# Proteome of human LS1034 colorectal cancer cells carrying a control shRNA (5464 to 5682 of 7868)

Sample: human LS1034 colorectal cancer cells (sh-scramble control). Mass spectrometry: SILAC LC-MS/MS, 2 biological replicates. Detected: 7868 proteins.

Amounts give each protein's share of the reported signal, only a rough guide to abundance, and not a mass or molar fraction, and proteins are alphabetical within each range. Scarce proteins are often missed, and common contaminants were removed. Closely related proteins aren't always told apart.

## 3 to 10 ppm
Peroxisomal acyl-coenzyme A oxidase 3 (ACOX3); Aryl hydrocarbon receptor (AHR); Archaemetzincin-2 (AMZ2); Protein angel homolog 2 (ANGEL2); AP-1 complex subunit sigma-3 (AP1S3); AT-rich interactive domain-containing protein 3B (ARID3B); ADP-ribosylation factor-like protein 5B (ARL5B); Arylsulfatase L (ARSL); Abnormal spindle-like microcephaly-associated protein (ASPM); Beta-1,4-N-acetylgalactosaminyltransferase 3 (B4GALNT3); BAG family molecular chaperone regulator 1 (BAG1); Uncharacterized protein C19orf47 (C19orf47); UPF0489 protein C5orf22 (C5orf22); Uncharacterized protein C6orf47 (C6orf47); UPF0488 protein C8orf33 (C8orf33).
Voltage-dependent calcium channel subunit alpha-2/delta-1 (CACNA2D1); Cell adhesion molecule 4 (CADM4); Protein CASC3 (CASC3); Caskin-2 (CASKIN2); E3 ubiquitin-protein ligase Hakai (CBLL1); Cyclin-Y (CCNY); M-phase inducer phosphatase 3 (CDC25C); Cadherin-related family member 5 (CDHR5); Centromere protein N (CENPN); Centrosomal protein of 41 kDa (CEP41); Centrosomal protein of 97 kDa (CEP97); Coiled-coil-helix-coiled-coil-helix domain-containing protein 5 (CHCHD5); Serine/threonine-protein kinase Chk2 (CHEK2); Carbohydrate sulfotransferase 14 (CHST14); Citramalyl-CoA lyase, mitochondrial (CLYBL).
Cystatin-SN (CST1); Cystathionine gamma-lyase (CTH); Cathepsin S (CTSS); Cytochrome P450 2J2 (CYP2J2); Dynactin subunit 5 (DCTN5); Epithelial discoidin domain-containing receptor 1 (DDR1); ATP-dependent RNA helicase DDX3Y (DDX3Y); Probable ATP-dependent RNA helicase DDX43 (DDX43); 2-oxoadipate dehydrogenase complex component E1 (DHTKD1); ATP-dependent RNA helicase DHX58 (DHX58); Distal membrane-arm assembly complex protein 2 (DMAC2); Deoxyribonuclease-2-alpha (DNASE2); Dolichyldiphosphatase 1 (DOLPP1); Zinc finger protein ubi-d4 (DPF2); Segment polarity protein dishevelled homolog DVL-3 (DVL3).
ER degradation-enhancing alpha-mannosidase-like protein 2 (EDEM2); Protein EFR3 homolog A (EFR3A); Eukaryotic translation initiation factor 4E-binding protein 1 (EIF4EBP1); Eukaryotic translation initiation factor 4E transporter (EIF4ENIF1); Transcription factor ETV6 (ETV6); Fanconi anemia core complex-associated protein 100 (FAAP100); Protein FAM3A (FAM3A); Tumor necrosis factor receptor superfamily member 6 (FAS); F-box only protein 21 (FBXO21); FH1/FH2 domain-containing protein 1 (FHOD1); Filamin-C (FLNC); FLYWCH family member 2 (FLYWCH2); Folate receptor alpha (FOLR1); Forkhead box protein K2 (FOXK2); Forkhead box protein M1 (FOXM1).
tRNA (cytidine(32)/guanosine(34)-2'-O)-methyltransferase (FTSJ1); Galactose-3-O-sulfotransferase 2 (GAL3ST2); Flap endonuclease GEN homolog 1 (GEN1); Glycerate kinase (GLYCTK); Golgi phosphoprotein 3-like (GOLPH3L); GRAM domain-containing protein 4 (GRAMD4); GrpE protein homolog 2, mitochondrial (GRPEL2); Probable E3 ubiquitin-protein ligase HERC6 (HERC6); Homer protein homolog 1 (HOMER1); Homeobox protein Hox-A10 (HOXA10); Homeobox protein Hox-A13 (HOXA13); GTPase HRas (HRAS); 11-beta-hydroxysteroid dehydrogenase type 2 (HSD11B2); Heat shock-related 70 kDa protein 2 (HSPA2); Inhibitor of Bruton tyrosine kinase (IBTK).
Interferon gamma receptor 1 (IFNGR1); Inhibitor of growth protein 5 (ING5); Integrator complex subunit 12 (INTS12); Inositol-trisphosphate 3-kinase C (ITPKC); Transcription factor JunB (JUNB); Histone acetyltransferase KAT2A (KAT2A); Katanin p80 WD40 repeat-containing subunit B1 (KATNB1); E3 ubiquitin-protein ligase KCMF1 (KCMF1); Voltage-gated potassium channel subunit beta-2 (KCNAB2); BTB/POZ domain-containing protein KCTD9 (KCTD9); Lysine-specific histone demethylase 2 (KDM1B); Uncharacterized protein KIAA1143 (KIAA1143); Uncharacterized protein KIAA1614 (KIAA1614); Kinesin-like protein KIFC3 (KIFC3); Laminin subunit alpha-2 (LAMA2).
Laminin subunit beta-1 (LAMB1); Plastin-2 (LCP1); Legumain (LGMN); Protein LLP homolog (LLPH); Lipase maturation factor 2 (LMF2); Acyl-CoA:lysophosphatidylglycerol acyltransferase 1 (LPGAT1); Phosphatidate phosphatase LPIN1 (LPIN1); DISP complex protein LRCH3 (LRCH3); Ligand-dependent nuclear receptor-interacting factor 1 (LRIF1); Low-density lipoprotein receptor-related protein 10 (LRP10); Leucine-rich repeat-containing protein 42 (LRRC42); Volume-regulated anion channel subunit LRRC8E (LRRC8E); Dual specificity mitogen-activated protein kinase kinase 6 (MAP2K6); Myristoylated alanine-rich C-kinase substrate (MARCKS); Methyl-CpG-binding domain protein 1 (MBD1).
Mediator of RNA polymerase II transcription subunit 21 (MED21); Myocyte-specific enhancer factor 2D (MEF2D); Alpha-1,3-mannosyl-glycoprotein 2-beta-N-acetylglucosaminyltransferase (MGAT1); MHC class I polypeptide-related sequence A (MICA); Ubiquitin carboxyl-terminal hydrolase MINDY-1 (MINDY1); Misshapen-like kinase 1 (MINK1); Protein ENL (MLLT1); Molybdopterin synthase catalytic subunit (MOCS2); MRG/MORF4L-binding protein (MRGBP); rRNA methyltransferase 2, mitochondrial (MRM2); Large ribosomal subunit protein bL34m (MRPL34); Large ribosomal subunit protein mL55 (MRPL55); Small ribosomal subunit protein mS33 (MRPS33); Homeobox protein MSX-2 (MSX2); Nuclear receptor coactivator 2 (NCOA2).
Adaptin ear-binding coat-associated protein 1 (NECAP1); Sialidase-1 (NEU1); Carboxyl-terminal PDZ ligand of neuronal nitric oxide synthase protein (NOS1AP); Nuclear receptor subfamily 2 group C member 2 (NR2C2); Nuclear respiratory factor 1 (NRF1); Non-structural maintenance of chromosomes element 4 homolog A (NSMCE4A); Nucleoporin NUP42 (NUP42); NTF2-related export protein 1 (NXT1); Osteopetrosis-associated transmembrane protein 1 (OSTM1); P2X purinoceptor 4 (P2RX4); Prolyl 3-hydroxylase 1 (P3H1); 4'-phosphopantetheine phosphatase (PANK4); Poly [ADP-ribose] polymerase 2 (PARP2); Prenylcysteine oxidase 1-like (PCYOX1L); Retinal rod rhodopsin-sensitive cGMP 3',5'-cyclic phosphodiesterase subunit delta (PDE6D).
Phosphorylase b kinase regulatory subunit alpha, liver isoform (PHKA2); Pleckstrin homology-like domain family A member 1 (PHLDA1); GPI alpha-1,4-mannosyltransferase I, stabilizing subunit (PIGX); Phosphatidylinositol 3-kinase regulatory subunit beta (PIK3R2); Pleckstrin homology domain-containing family G member 6 (PLEKHG6); Patatin-like phospholipase domain-containing protein 2 (PNPLA2); DNA-directed RNA polymerases I, II, and III subunit RPABC4 (POLR2K); Ribonuclease P protein subunit p29 (POP4); Protection of telomeres protein 1 (POT1); Peroxisome proliferator-activated receptor gamma (PPARG); Proteasome assembly chaperone 4 (PSMG4); Inactive tyrosine-protein kinase 7 (PTK7); Glutamine and serine-rich protein 1 (QSER1); Ras-related protein Rab-7L1 (RAB29); Ras-related protein Rab-32 (RAB32).
Rab GTPase-activating protein 1-like (RABGAP1L); Rab5 GDP/GTP exchange factor (RABGEF1); Cell cycle checkpoint protein RAD1 (RAD1); Ral GTPase-activating protein subunit alpha-2 (RALGAPA2); Ras-related protein Rap-2b (RAP2B); Rap guanine nucleotide exchange factor 2 (RAPGEF2); RNA binding protein fox-1 homolog 2 (RBFOX2); RNA-binding protein 42 (RBM42); RNA-binding motif, single-stranded-interacting protein 2 (RBMS2); RANBP2-like and GRIP domain-containing protein 5/6 (RGPD5/RGPD8); Rhomboid-related protein 4 (RHBDD1); Rho-related BTB domain-containing protein 3 (RHOBTB3); E3 ubiquitin-protein ligase RNF149 (RNF149); E3 ubiquitin-protein ligase RNF169 (RNF169); X-linked retinitis pigmentosa GTPase regulator-interacting protein 1 (RPGRIP1).
Signal peptidase complex catalytic subunit SEC11C (SEC11C); Sestrin-3 (SESN3); Histone-lysine N-methyltransferase SETD1B (SETD1B); Leucine-rich repeat protein SHOC-2 (SHOC2); SIN3-HDAC complex-associated factor (SINHCAF); Monocarboxylate transporter 4 (SLC16A3); Anion exchange protein 2 (SLC4A2); SWI/SNF-related matrix-associated actin-dependent regulator of chromatin subfamily A-like protein 1 (SMARCAL1); Protein SSXT (SS18); STAGA complex 65 subunit gamma (SUPT7L); Synaptopodin (SYNPO); Transcriptional adapter 1 (TADA1); Transcriptional adapter 3 (TADA3); Transcription initiation factor TFIID subunit 2 (TAF2); TATA-box-binding protein (TBP/TBPL2).
Transcription factor 12 (TCF12); T-complex protein 11-like protein 1 (TCP11L1); Mitochondrial import inner membrane translocase subunit Tim10 (TIMM10); Delta(14)-sterol reductase TM7SF2 (TM7SF2); Transmembrane 7 superfamily member 3 (TM7SF3); Transmembrane and coiled-coil domain protein 3 (TMCC3); Transmembrane protein 102 (TMEM102); Transmembrane protein 263 (TMEM263); Transmembrane protease serine 2 (TMPRSS2); Non-receptor tyrosine-protein kinase TNK1 (TNK1); DNA topoisomerase 3-alpha (TOP3A); Cellular tumor antigen p53 (TP53); E3 ubiquitin-protein ligase TRIM65 (TRIM65); tRNA (adenine(58)-N(1))-methyltransferase, mitochondrial (TRMT61B); Short transient receptor potential channel 4-associated protein (TRPC4AP).
TSC22 domain family protein 2 (TSC22D2); Tetraspanin-9 (TSPAN9); Tetratricopeptide repeat protein 17 (TTC17); Transcription termination factor 1 (TTF1); TELO2-interacting protein 2 (TTI2); Twisted gastrulation protein homolog 1 (TWSG1); Thymidylate synthase (TYMS); Ubiquitin-conjugating enzyme E2 D1 (UBE2D1/UBE2D4); Ubinuclein-2 (UBN2); UL16-binding protein 2 (ULBP2/RAET1G/RAET1L); Ubiquinol-cytochrome c reductase complex assembly factor 2 (UQCC2); Upstream stimulatory factor 2 (USF2); Ubl carboxyl-terminal hydrolase 18 (USP18); Ubiquitin carboxyl-terminal hydrolase 40 (USP40); UV-stimulated scaffold protein A (UVSSA).
Vacuolar protein sorting-associated protein 37C (VPS37C); WD repeat-containing protein 41 (WDR41); Bifunctional 3'-5' exonuclease/ATP-dependent helicase WRN (WRN); Ubiquitin thioesterase OTU1 (YOD1); Zinc finger C2HC domain-containing protein 1A (ZC2HC1A); Zinc fingers and homeoboxes protein 1 (ZHX1); Zinc finger protein 346 (ZNF346); Zinc finger protein 644 (ZNF644); Zinc finger protein 703 (ZNF703).